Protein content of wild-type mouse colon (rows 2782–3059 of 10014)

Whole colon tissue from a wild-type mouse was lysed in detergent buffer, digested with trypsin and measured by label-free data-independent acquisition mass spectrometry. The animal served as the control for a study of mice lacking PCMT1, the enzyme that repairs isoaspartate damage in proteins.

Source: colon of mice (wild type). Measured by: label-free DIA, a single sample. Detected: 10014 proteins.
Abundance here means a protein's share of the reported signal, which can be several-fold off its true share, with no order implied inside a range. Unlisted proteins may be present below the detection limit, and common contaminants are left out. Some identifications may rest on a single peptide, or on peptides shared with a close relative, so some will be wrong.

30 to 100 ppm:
{"gene name": "A1cf", "accession": "Q5YD48", "name": "APOBEC1 complementation factor"}
{"gene name": "Abcc3", "accession": "B2RX12", "name": "ATP-binding cassette sub-family C member 3"}
{"gene name": "Abi2", "accession": "P62484", "name": "Abl interactor 2"}
{"gene name": "Acadvl", "accession": "P50544", "name": "Very long-chain specific acyl-CoA dehydrogenase, mitochondrial"}
{"gene name": "Acot11", "accession": "Q8VHQ9", "name": "Acyl-coenzyme A thioesterase 11"}
{"gene name": "Acsl3", "accession": "Q9CZW4", "name": "Fatty acid CoA ligase Acsl3"}
{"gene name": "Adpgk", "accession": "Q8VDL4", "name": "ADP-dependent glucokinase"}
{"gene name": "Agfg1", "accession": "Q8K2K6", "name": "Arf-GAP domain and FG repeat-containing protein 1"}
{"gene name": "Agk", "accession": "Q9ESW4", "name": "Acylglycerol kinase, mitochondrial"}
{"gene name": "Ago3", "accession": "Q8CJF9", "name": "Protein argonaute-3"}
{"gene name": "Agpat2", "accession": "Q8K3K7", "name": "1-acyl-sn-glycerol-3-phosphate acyltransferase beta"}
{"gene name": "Akap13", "accession": "E9Q394", "name": "A-kinase anchor protein 13"}
{"gene name": "Aldh1l1", "accession": "Q8R0Y6", "name": "Cytosolic 10-formyltetrahydrofolate dehydrogenase"}
{"gene name": "Aldh3a1", "accession": "P47739", "name": "Aldehyde dehydrogenase, dimeric NADP-preferring"}
{"gene name": "Ank3", "accession": "G5E8K5", "name": "Ankyrin-3"}
{"gene name": "Ankzf1", "accession": "Q80UU1", "name": "tRNA endonuclease ANKZF1"}
{"gene name": "Ap1s1", "accession": "P61967", "name": "AP-1 complex subunit sigma-1A"}
{"gene name": "Ap3s1", "accession": "Q9DCR2", "name": "AP-3 complex subunit sigma-1"}
{"gene name": "Apoe", "accession": "P08226", "name": "Apolipoprotein E"}
{"gene name": "Appl1", "accession": "Q8K3H0", "name": "DCC-interacting protein 13-alpha"}
{"gene name": "Arfgap2", "accession": "Q99K28", "name": "ADP-ribosylation factor GTPase-activating protein 2"}
{"gene name": "Arglu1", "accession": "Q3UL36", "name": "Arginine and glutamate-rich protein 1"}
{"gene name": "Arhgdib", "accession": "Q61599", "name": "Rho GDP-dissociation inhibitor 2"}
{"gene name": "Arhgef6", "accession": "Q8K4I3", "name": "Rho guanine nucleotide exchange factor 6"}
{"gene name": "Arl3", "accession": "Q9WUL7", "name": "ADP-ribosylation factor-like protein 3"}
{"gene name": "Arl8b", "accession": "Q9CQW2", "name": "ADP-ribosylation factor-like protein 8B"}
{"gene name": "Arrb1", "accession": "Q8BWG8", "name": "Beta-arrestin-1"}
{"gene name": "Asl", "accession": "Q91YI0", "name": "Argininosuccinate lyase"}
{"gene name": "Aspscr1", "accession": "Q8VBT9", "name": "Tether containing UBX domain for GLUT4"}
{"gene name": "Atp6v1d", "accession": "P57746", "name": "V-type proton ATPase subunit D"}
{"gene name": "Atp8b1", "accession": "Q148W0", "name": "Phospholipid-transporting ATPase IC"}
{"gene name": "Atxn2l", "accession": "Q7TQH0", "name": "Ataxin-2-like protein"}
{"gene name": "Bcas1", "accession": "Q80YN3", "name": "Breast carcinoma-amplified sequence 1 homolog"}
{"gene name": "Bcl2l14", "accession": "Q9CPT0", "name": "Apoptosis facilitator Bcl-2-like protein 14"}
{"gene name": "Bpnt2", "accession": "Q80V26", "name": "Golgi-resident adenosine 3',5'-bisphosphate 3'-phosphatase"}
{"gene name": "Brcc3", "accession": "P46737", "name": "Lys-63-specific deubiquitinase BRCC36"}
{"gene name": "Brk1", "accession": "Q91VR8", "name": "Protein BRICK1"}
{"gene name": "C1qtnf7", "accession": "Q8BVD7", "name": "Complement C1q tumor necrosis factor-related protein 7"}
{"gene name": "Camk1", "accession": "Q91YS8", "name": "Calcium/calmodulin-dependent protein kinase type 1"}
{"gene name": "Cant1", "accession": "Q8VCF1", "name": "Soluble calcium-activated nucleotidase 1"}
{"gene name": "Cbfb", "accession": "Q08024", "name": "Core-binding factor subunit beta"}
{"gene name": "Ccdc25", "accession": "Q78PG9", "name": "Coiled-coil domain-containing protein 25"}
{"gene name": "Champ1", "accession": "Q8K327", "name": "Chromosome alignment-maintaining phosphoprotein 1"}
{"gene name": "Chmp1a", "accession": "Q921W0", "name": "Charged multivesicular body protein 1a"}
{"gene name": "Clip1", "accession": "Q922J3", "name": "CAP-Gly domain-containing linker protein 1"}
{"gene name": "Clip2", "accession": "Q9Z0H8", "name": "CAP-Gly domain-containing linker protein 2"}
{"gene name": "Cnot2", "accession": "Q8C5L3", "name": "CCR4-NOT transcription complex subunit 2"}
{"gene name": "Cog2", "accession": "Q921L5", "name": "Conserved oligomeric Golgi complex subunit 2"}
{"gene name": "Commd7", "accession": "Q8BG94", "name": "COMM domain-containing protein 7"}
{"gene name": "Coq7", "accession": "P97478", "name": "NADPH-dependent 3-demethoxyubiquinone 3-hydroxylase, mitochondrial"}
{"gene name": "Cpsf1", "accession": "Q9EPU4", "name": "Cleavage and polyadenylation specificity factor subunit 1"}
{"gene name": "Csnk1d", "accession": "Q9DC28", "name": "Casein kinase I isoform delta"}
{"gene name": "Ctr9", "accession": "Q62018", "name": "RNA polymerase-associated protein CTR9 homolog"}
{"gene name": "Cul4a", "accession": "Q3TCH7", "name": "Cullin-4A"}
{"gene name": "Cyp2c54", "accession": "Q6XVG2", "name": "Cytochrome P450 2C54"}
{"gene name": "Cyp4f14", "accession": "Q9EP75", "name": "Leukotriene-B4 omega-hydroxylase 3"}
{"gene name": "Dapk3", "accession": "O54784", "name": "Death-associated protein kinase 3"}
{"gene name": "Dcaf11", "accession": "Q91VU6", "name": "DDB1- and CUL4-associated factor 11"}
{"gene name": "Dcaf8", "accession": "Q8N7N5", "name": "DDB1- and CUL4-associated factor 8"}
{"gene name": "Dennd10", "accession": "Q9D8N2", "name": "DENN domain-containing protein 10"}
{"gene name": "Dhx58", "accession": "Q99J87", "name": "ATP-dependent RNA helicase DHX58"}
{"gene name": "Diablo", "accession": "Q9JIQ3", "name": "Diablo IAP-binding mitochondrial protein"}
{"gene name": "Dlgap4", "accession": "B1AZP2", "name": "Disks large-associated protein 4"}
{"gene name": "Dnajc11", "accession": "Q5U458", "name": "DnaJ homolog subfamily C member 11"}
{"gene name": "Dock1", "accession": "Q8BUR4", "name": "Dedicator of cytokinesis protein 1"}
{"gene name": "Dusp23", "accession": "Q6NT99", "name": "Dual specificity protein phosphatase 23"}
{"gene name": "Edf1", "accession": "Q9JMG1", "name": "Endothelial differentiation-related factor 1"}
{"gene name": "Eefsec", "accession": "Q9JHW4", "name": "Selenocysteine-specific elongation factor"}
{"gene name": "Eif4ebp2", "accession": "P70445", "name": "Eukaryotic translation initiation factor 4E-binding protein 2"}
{"gene name": "Elovl5", "accession": "Q8BHI7", "name": "Very long chain fatty acid elongase 5"}
{"gene name": "Elp5", "accession": "Q99L85", "name": "Elongator complex protein 5"}
{"gene name": "Emc7", "accession": "Q9EP72", "name": "Endoplasmic reticulum membrane protein complex subunit 7"}
{"gene name": "Emg1", "accession": "O35130", "name": "Ribosomal RNA small subunit methyltransferase NEP1"}
{"gene name": "Entpd5", "accession": "Q9WUZ9", "name": "Ectonucleoside triphosphate diphosphohydrolase 5"}
{"gene name": "Ephb3", "accession": "P54754", "name": "Ephrin type-B receptor 3"}
{"gene name": "Erg28", "accession": "Q9ERY9", "name": "Ergosterol biosynthetic protein 28 homolog"}
{"gene name": "Esco2", "accession": "Q8CIB9", "name": "N-acetyltransferase ESCO2"}
{"gene name": "Exosc1", "accession": "Q9DAA6", "name": "Exosome complex component CSL4"}
{"gene name": "Exosc5", "accession": "Q9CRA8", "name": "Exosome complex component RRP46"}
{"gene name": "Fabp2", "accession": "P55050", "name": "Fatty acid-binding protein, intestinal"}
{"gene name": "Fam177a1", "accession": "Q8BR63", "name": "Protein FAM177A1"}
{"gene name": "Fam83d", "accession": "Q9D7I8", "name": "Protein FAM83D"}
{"gene name": "Fdft1", "accession": "P53798", "name": "Squalene synthase"}
{"gene name": "Fech", "accession": "P22315", "name": "Ferrochelatase, mitochondrial"}
{"gene name": "Fkbp15", "accession": "Q6P9Q6", "name": "FK506-binding protein 15"}
{"gene name": "Fmo2", "accession": "Q8K2I3", "name": "Dimethylaniline monooxygenase [N-oxide-forming] 2"}
{"gene name": "Fndc3a", "accession": "Q8BX90", "name": "Fibronectin type-III domain-containing protein 3A"}
{"gene name": "Fnta", "accession": "Q61239", "name": "Protein farnesyltransferase/geranylgeranyltransferase type-1 subunit alpha"}
{"gene name": "Fscn1", "accession": "Q61553", "name": "Fascin"}
{"gene name": "Gabpa", "accession": "Q00422", "name": "GA-binding protein alpha chain"}
{"gene name": "Galm", "accession": "Q8K157", "name": "Galactose mutarotase"}
{"gene name": "Galnt2", "accession": "Q6PB93", "name": "Polypeptide N-acetylgalactosaminyltransferase 2"}
{"gene name": "Gatm", "accession": "Q9D964", "name": "Glycine amidinotransferase, mitochondrial"}
{"gene name": "Ggh", "accession": "Q9Z0L8", "name": "Gamma-glutamyl hydrolase"}
{"gene name": "Ggt5", "accession": "Q9Z2A9", "name": "Glutathione hydrolase 5 proenzyme"}
{"gene name": "Ghitm", "accession": "Q91VC9", "name": "Growth hormone-inducible transmembrane protein"}
{"gene name": "Gimap4", "accession": "Q99JY3", "name": "GTPase IMAP family member 4"}
{"gene name": "Gldc", "accession": "Q91W43", "name": "Glycine dehydrogenase (decarboxylating), mitochondrial"}
{"gene name": "Gna13", "accession": "P27601", "name": "Guanine nucleotide-binding protein subunit alpha-13"}
{"gene name": "Gnl3", "accession": "Q8CI11", "name": "Guanine nucleotide-binding protein-like 3"}
{"gene name": "Gns", "accession": "Q8BFR4", "name": "N-acetylglucosamine-6-sulfatase"}
{"gene name": "Gosr1", "accession": "O88630", "name": "Golgi SNAP receptor complex member 1"}
{"gene name": "Gpd1", "accession": "P13707", "name": "Glycerol-3-phosphate dehydrogenase [NAD(+)], cytoplasmic"}
{"gene name": "Gpr107", "accession": "Q8BUV8", "name": "Protein GPR107"}
{"gene name": "Gtf2f1", "accession": "Q3THK3", "name": "General transcription factor IIF subunit 1"}
{"gene name": "Gyg1", "accession": "Q9R062", "name": "Glycogenin-1"}
{"gene name": "H2-Eb1", "accession": "P04230", "name": "H-2 class II histocompatibility antigen, E-B beta chain"}
{"gene name": "Hdac5", "accession": "Q9Z2V6", "name": "Histone deacetylase 5"}
{"gene name": "Hdgfl2", "accession": "Q3UMU9", "name": "Hepatoma-derived growth factor-related protein 2"}
{"gene name": "Hdhd3", "accession": "Q9CYW4", "name": "Haloacid dehalogenase-like hydrolase domain-containing protein 3"}
{"gene name": "Hlcs", "accession": "Q920N2", "name": "Biotin--protein ligase"}
{"gene name": "Hook1", "accession": "Q8BIL5", "name": "Protein Hook homolog 1"}
{"gene name": "Hspa2", "accession": "P17156", "name": "Heat shock-related 70 kDa protein 2"}
{"gene name": "Ipo11", "accession": "Q8K2V6", "name": "Importin-11"}
{"gene name": "Ipo13", "accession": "Q8K0C1", "name": "Importin-13"}
{"gene name": "Ipo9", "accession": "Q91YE6", "name": "Importin-9"}
{"gene name": "Jmjd6", "accession": "Q9ERI5", "name": "Bifunctional arginine demethylase and lysyl-hydroxylase JMJD6"}
{"gene name": "Jund", "accession": "P15066", "name": "Transcription factor JunD"}
{"gene name": "Kdm1a", "accession": "Q6ZQ88", "name": "Lysine-specific histone demethylase 1A"}
{"gene name": "Kdm4b", "accession": "Q91VY5", "name": "Lysine-specific demethylase 4B"}
{"gene name": "Kif4", "accession": "P33174", "name": "Chromosome-associated kinesin KIF4"}
{"gene name": "Kif5a", "accession": "P33175", "name": "Kinesin heavy chain isoform 5A"}
{"gene name": "Kras", "accession": "P32883", "name": "GTPase KRas"}
{"gene name": "Lgsn", "accession": "Q8CIX8", "name": "Lengsin"}
{"gene name": "Lig1", "accession": "P37913", "name": "DNA ligase 1"}
{"gene name": "Lnpk", "accession": "Q7TQ95", "name": "Endoplasmic reticulum junction formation protein lunapark"}
{"gene name": "Lrp10", "accession": "Q7TQH7", "name": "Low-density lipoprotein receptor-related protein 10"}
{"gene name": "Lrpap1", "accession": "P55302", "name": "Alpha-2-macroglobulin receptor-associated protein"}
{"gene name": "Ltbp4", "accession": "Q8K4G1", "name": "Latent-transforming growth factor beta-binding protein 4"}
{"gene name": "Ltf", "accession": "P08071", "name": "Lactotransferrin"}
{"gene name": "Luc7l2", "accession": "Q7TNC4", "name": "Putative RNA-binding protein Luc7-like 2"}
{"gene name": "Lyrm4", "accession": "Q8K215", "name": "LYR motif-containing protein 4"}
{"gene name": "Lyrm9", "accession": "Q3UN90", "name": "LYR motif-containing protein 9"}
{"gene name": "Man2b1", "accession": "O09159", "name": "Lysosomal alpha-mannosidase"}
{"gene name": "Mapt", "accession": "P10637", "name": "Microtubule-associated protein tau"}
{"gene name": "Mcoln3", "accession": "Q8R4F0", "name": "Mucolipin-3"}
{"gene name": "Mef2d", "accession": "Q63943", "name": "Myocyte-specific enhancer factor 2D"}
{"gene name": "Mesd", "accession": "Q9ERE7", "name": "LRP chaperone MESD"}
{"gene name": "Mgll", "accession": "O35678", "name": "Monoglyceride lipase"}
{"gene name": "Micu1", "accession": "Q8VCX5", "name": "Calcium uptake protein 1, mitochondrial"}
{"gene name": "Mien1", "accession": "Q9CQ86", "name": "Migration and invasion enhancer 1"}
{"gene name": "Mob2", "accession": "Q8VI63", "name": "MOB kinase activator 2"}
{"gene name": "Mocs3", "accession": "A2BDX3", "name": "Adenylyltransferase and sulfurtransferase MOCS3"}
{"gene name": "Mrpl10", "accession": "Q3TBW2", "name": "Large ribosomal subunit protein uL10m"}
{"gene name": "Mrpl16", "accession": "Q99N93", "name": "Large ribosomal subunit protein uL16m"}
{"gene name": "Mrpl23", "accession": "O35972", "name": "Large ribosomal subunit protein uL23m"}
{"gene name": "Mrpl24", "accession": "Q9CQ06", "name": "Large ribosomal subunit protein uL24m"}
{"gene name": "Mrpl33", "accession": "Q9CQP0", "name": "Large ribosomal subunit protein bL33m"}
{"gene name": "Mrpl38", "accession": "Q8K2M0", "name": "Large ribosomal subunit protein mL38"}
{"gene name": "Mrpl43", "accession": "Q99N89", "name": "Large ribosomal subunit protein mL43"}
{"gene name": "Mrps5", "accession": "Q99N87", "name": "Small ribosomal subunit protein uS5m"}
{"gene name": "Msh2", "accession": "P43247", "name": "DNA mismatch repair protein Msh2"}
{"gene name": "Mt-Cyb", "accession": "P00158", "name": "Cytochrome b"}
{"gene name": "Mtco1", "accession": "P00397", "name": "Cytochrome c oxidase subunit 1"}
{"gene name": "Mthfd2", "accession": "P18155", "name": "Bifunctional methylenetetrahydrofolate dehydrogenase/cyclohydrolase, mitochondrial"}
{"gene name": "Mtm1", "accession": "Q9Z2C5", "name": "Myotubularin"}
{"gene name": "Mtmr6", "accession": "Q8VE11", "name": "Phosphatidylinositol-3,5-bisphosphate 3-phosphatase MTMR6"}
{"gene name": "Mtpap", "accession": "Q9D0D3", "name": "Poly(A) RNA polymerase, mitochondrial"}
{"gene name": "Mug1", "accession": "P28665", "name": "Murinoglobulin-1"}
{"gene name": "Mug2", "accession": "P28666", "name": "Murinoglobulin-2"}
{"gene name": "Mustn1", "accession": "Q99JI1", "name": "Musculoskeletal embryonic nuclear protein 1"}
{"gene name": "Mxra7", "accession": "Q9CZH7", "name": "Matrix-remodeling-associated protein 7"}
{"gene name": "Myh3", "accession": "P13541", "name": "Myosin-3"}
{"gene name": "Naa10", "accession": "Q9QY36", "name": "N-alpha-acetyltransferase 10"}
{"gene name": "Nceh1", "accession": "Q8BLF1", "name": "Neutral cholesterol ester hydrolase 1"}
{"gene name": "Ndrg3", "accession": "Q9QYF9", "name": "Protein NDRG3"}
{"gene name": "Ndufa6", "accession": "Q9CQZ5", "name": "NADH dehydrogenase [ubiquinone] 1 alpha subcomplex subunit 6"}
{"gene name": "Nelfb", "accession": "Q8C4Y3", "name": "Negative elongation factor B"}
{"gene name": "Nfkb1", "accession": "P25799", "name": "Nuclear factor NF-kappa-B p105 subunit"}
{"gene name": "Nhsl1", "accession": "Q8CAF4", "name": "NHS-like protein 1"}
{"gene name": "Nip7", "accession": "Q9CXK8", "name": "60S ribosome subunit biogenesis protein NIP7 homolog"}
{"gene name": "Nop16", "accession": "Q9CPT5", "name": "Nucleolar protein 16"}
{"gene name": "Nploc4", "accession": "P60670", "name": "Nuclear protein localization protein 4 homolog"}
{"gene name": "Nup107", "accession": "Q8BH74", "name": "Nuclear pore complex protein Nup107"}
{"gene name": "Nup37", "accession": "Q9CWU9", "name": "Nucleoporin Nup37"}
{"gene name": "Nup88", "accession": "Q8CEC0", "name": "Nuclear pore complex protein Nup88"}
{"gene name": "Ociad1", "accession": "Q9CRD0", "name": "OCIA domain-containing protein 1"}
{"gene name": "Osbpl9", "accession": "A2A8Z1", "name": "Oxysterol-binding protein-related protein 9"}
{"gene name": "Oxr1", "accession": "Q4KMM3", "name": "Oxidation resistance protein 1"}
{"gene name": "Pawr", "accession": "Q925B0", "name": "PRKC apoptosis WT1 regulator protein"}
{"gene name": "Pbk", "accession": "Q9JJ78", "name": "Lymphokine-activated killer T-cell-originated protein kinase"}
{"gene name": "Pck1", "accession": "Q9Z2V4", "name": "Phosphoenolpyruvate carboxykinase, cytosolic [GTP]"}
{"gene name": "Pds5a", "accession": "Q6A026", "name": "Sister chromatid cohesion protein PDS5 homolog A"}
{"gene name": "Pet117", "accession": "P0DJF2", "name": "Protein PET117 homolog, mitochondrial"}
{"gene name": "Pglyrp1", "accession": "O88593", "name": "Peptidoglycan recognition protein 1"}
{"gene name": "Plet1", "accession": "Q8VEN2", "name": "Placenta-expressed transcript 1 protein"}
{"gene name": "Plg", "accession": "P20918", "name": "Plasminogen"}
{"gene name": "Plscr1", "accession": "Q9JJ00", "name": "Phospholipid scramblase 1"}
{"gene name": "Pno1", "accession": "Q9CPS7", "name": "RNA-binding protein PNO1"}
{"gene name": "Pofut2", "accession": "Q8VHI3", "name": "GDP-fucose protein O-fucosyltransferase 2"}
{"gene name": "Ppat", "accession": "Q8CIH9", "name": "Amidophosphoribosyltransferase"}
{"gene name": "Ppcs", "accession": "Q8VDG5", "name": "Phosphopantothenate--cysteine ligase"}
{"gene name": "Ppp1r14d", "accession": "Q7TT52", "name": "Protein phosphatase 1 regulatory subunit 14D"}
{"gene name": "Prkacb", "accession": "P68181", "name": "cAMP-dependent protein kinase catalytic subunit beta"}
{"gene name": "Ptbp3", "accession": "Q8BHD7", "name": "Polypyrimidine tract-binding protein 3"}
{"gene name": "Ptcd2", "accession": "Q8R3K3", "name": "Pentatricopeptide repeat-containing protein 2, mitochondrial"}
{"gene name": "Ptk7", "accession": "Q8BKG3", "name": "Inactive tyrosine-protein kinase 7"}
{"gene name": "Ptpn6", "accession": "P29351", "name": "Tyrosine-protein phosphatase non-receptor type 6"}
{"gene name": "Pus1", "accession": "Q9WU56", "name": "Pseudouridylate synthase 1 homolog"}
{"gene name": "Qtrt1", "accession": "Q9JMA2", "name": "Queuine tRNA-ribosyltransferase catalytic subunit 1"}
{"gene name": "Rab23", "accession": "P35288", "name": "Ras-related protein Rab-23"}
{"gene name": "Rabggta", "accession": "Q9JHK4", "name": "Geranylgeranyl transferase type-2 subunit alpha"}
{"gene name": "Rap2c", "accession": "Q8BU31", "name": "Ras-related protein Rap-2c"}
{"gene name": "Rapgef3", "accession": "Q8VCC8", "name": "Rap guanine nucleotide exchange factor 3"}
{"gene name": "Rbm33", "accession": "Q9CXK9", "name": "RNA-binding protein 33"}
{"gene name": "Rbx1", "accession": "P62878", "name": "E3 ubiquitin-protein ligase RBX1"}
{"gene name": "Rhob", "accession": "P62746", "name": "Rho-related GTP-binding protein RhoB"}
{"gene name": "Riox2", "accession": "Q8CD15", "name": "Ribosomal oxygenase 2"}
{"gene name": "Rmc1", "accession": "Q8VC42", "name": "Regulator of MON1-CCZ1 complex"}
{"gene name": "Rmdn1", "accession": "Q9DCV4", "name": "Regulator of microtubule dynamics protein 1"}
{"gene name": "Rnf11", "accession": "Q9QYK7", "name": "RING finger protein 11"}
{"gene name": "Rnf40", "accession": "Q3U319", "name": "E3 ubiquitin-protein ligase BRE1B"}
{"gene name": "Rock1", "accession": "P70335", "name": "Rho-associated protein kinase 1"}
{"gene name": "Rpl36a", "accession": "P83882", "name": "Large ribosomal subunit protein eL42"}
{"gene name": "RtcA", "accession": "Q9D7H3", "name": "RNA 3'-terminal phosphate cyclase"}
{"gene name": "S100a1", "accession": "P56565", "name": "Protein S100-A1"}
{"gene name": "S100b", "accession": "P50114", "name": "Protein S100-B"}
{"gene name": "Sapcd2", "accession": "Q9D818", "name": "Suppressor APC domain-containing protein 2"}
{"gene name": "Scrib", "accession": "Q80U72", "name": "Protein scribble homolog"}
{"gene name": "Sdad1", "accession": "Q80UZ2", "name": "Protein SDA1 homolog"}
{"gene name": "Serpinf2", "accession": "Q61247", "name": "Alpha-2-antiplasmin"}
{"gene name": "Sf3a2", "accession": "Q62203", "name": "Splicing factor 3A subunit 2"}
{"gene name": "Sgsm3", "accession": "Q8VCZ6", "name": "Small G protein signaling modulator 3"}
{"gene name": "Shoc2", "accession": "O88520", "name": "Leucine-rich repeat protein SHOC-2"}
{"gene name": "Slc33a1", "accession": "Q99J27", "name": "Acetyl-coenzyme A transporter 1"}
{"gene name": "Slc35b1", "accession": "P97858", "name": "Solute carrier family 35 member B1"}
{"gene name": "Slc7a5", "accession": "Q9Z127", "name": "Large neutral amino acids transporter small subunit 1"}
{"gene name": "Smad4", "accession": "P97471", "name": "Mothers against decapentaplegic homolog 4"}
{"gene name": "Smarcc2", "accession": "Q6PDG5", "name": "SWI/SNF complex subunit SMARCC2"}
{"gene name": "Smc2", "accession": "Q8CG48", "name": "Structural maintenance of chromosomes protein 2"}
{"gene name": "Smim20", "accession": "D3Z7Q2", "name": "Small integral membrane protein 20"}
{"gene name": "Snx7", "accession": "Q9CY18", "name": "Sorting nexin-7"}
{"gene name": "Spag7", "accession": "Q7TNE3", "name": "Sperm-associated antigen 7"}
{"gene name": "Spta1", "accession": "P08032", "name": "Spectrin alpha chain, erythrocytic 1"}
{"gene name": "Sqstm1", "accession": "Q64337", "name": "Sequestosome-1"}
{"gene name": "St3gal4", "accession": "Q91Y74", "name": "CMP-N-acetylneuraminate-beta-galactosamide-alpha-2,3-sialyltransferase 4"}
{"gene name": "St3gal6", "accession": "Q8VIB3", "name": "Type 2 lactosamine alpha-2,3-sialyltransferase"}
{"gene name": "Stx16", "accession": "Q8BVI5", "name": "Syntaxin-16"}
{"gene name": "Stx17", "accession": "Q9D0I4", "name": "Syntaxin-17"}
{"gene name": "Stx5", "accession": "Q8K1E0", "name": "Syntaxin-5"}
{"gene name": "Sult2b1", "accession": "O35400", "name": "Sulfotransferase 2B1"}
{"gene name": "Supv3l1", "accession": "Q80YD1", "name": "ATP-dependent RNA helicase SUPV3L1, mitochondrial"}
{"gene name": "Sympk", "accession": "Q80X82", "name": "Symplekin"}
{"gene name": "Synj2bp", "accession": "Q9D6K5", "name": "Synaptojanin-2-binding protein"}
{"gene name": "Thnsl1", "accession": "Q8BH55", "name": "Threonine synthase-like 1"}
{"gene name": "Thoc3", "accession": "Q8VE80", "name": "THO complex subunit 3"}
{"gene name": "Tia1", "accession": "P52912", "name": "Cytotoxic granule associated RNA binding protein TIA1"}
{"gene name": "Tmem11", "accession": "Q8BK08", "name": "Transmembrane protein 11, mitochondrial"}
{"gene name": "Tmlhe", "accession": "Q91ZE0", "name": "Trimethyllysine dioxygenase, mitochondrial"}
{"gene name": "Tmtc3", "accession": "Q8BRH0", "name": "Protein O-mannosyl-transferase TMTC3"}
{"gene name": "Tollip", "accession": "Q9QZ06", "name": "Toll-interacting protein"}
{"gene name": "Top2b", "accession": "Q64511", "name": "DNA topoisomerase 2-beta"}
{"gene name": "Trappc5", "accession": "Q9CQA1", "name": "Trafficking protein particle complex subunit 5"}
{"gene name": "Trmt6", "accession": "Q8CE96", "name": "tRNA (adenine(58)-N(1))-methyltransferase non-catalytic subunit TRM6"}
{"gene name": "Tsr1", "accession": "Q5SWD9", "name": "Pre-rRNA-processing protein TSR1 homolog"}
{"gene name": "Tubg1", "accession": "P83887", "name": "Tubulin gamma-1 chain"}
{"gene name": "U2surp", "accession": "Q6NV83", "name": "U2 snRNP-associated SURP motif-containing protein"}
{"gene name": "Ube2c", "accession": "Q9D1C1", "name": "Ubiquitin-conjugating enzyme E2 C"}
{"gene name": "Ube2e3", "accession": "P52483", "name": "Ubiquitin-conjugating enzyme E2 E3"}
{"gene name": "Ube2s", "accession": "Q921J4", "name": "Ubiquitin-conjugating enzyme E2 S"}
{"gene name": "Ubl5", "accession": "Q9EPV8", "name": "Ubiquitin-like protein 5"}
{"gene name": "Ufl1", "accession": "Q8CCJ3", "name": "E3 UFM1-protein ligase 1"}
{"gene name": "Urah", "accession": "Q9CRB3", "name": "5-hydroxyisourate hydrolase"}
{"gene name": "Uri1", "accession": "Q3TLD5", "name": "Unconventional prefoldin RPB5 interactor"}
{"gene name": "Use1", "accession": "Q9CQ56", "name": "Vesicle transport protein USE1"}
{"gene name": "Vac14", "accession": "Q80WQ2", "name": "Protein VAC14 homolog"}
{"gene name": "Vcan", "accession": "Q62059", "name": "Versican core protein"}
{"gene name": "Vkorc1", "accession": "Q9CRC0", "name": "Vitamin K epoxide reductase complex subunit 1"}
{"gene name": "Vps13c", "accession": "Q8BX70", "name": "Intermembrane lipid transfer protein VPS13C"}
{"gene name": "Vps35l", "accession": "Q8BWQ6", "name": "VPS35 endosomal protein-sorting factor-like"}
{"gene name": "Vps36", "accession": "Q91XD6", "name": "Vacuolar protein-sorting-associated protein 36"}
{"gene name": "Washc4", "accession": "Q3UMB9", "name": "WASH complex subunit 4"}
{"gene name": "Wbp2", "accession": "P97765", "name": "WW domain-binding protein 2"}
{"gene name": "Wdr74", "accession": "Q8VCG3", "name": "WD repeat-containing protein 74"}
{"gene name": "Wls", "accession": "Q6DID7", "name": "Protein wntless homolog"}
{"gene name": "Ythdf2", "accession": "Q91YT7", "name": "YTH domain-containing family protein 2"}
{"gene name": "Zcchc8", "accession": "Q9CYA6", "name": "Zinc finger CCHC domain-containing protein 8"}
{"gene name": "Zw10", "accession": "O54692", "name": "Centromere/kinetochore protein zw10 homolog"}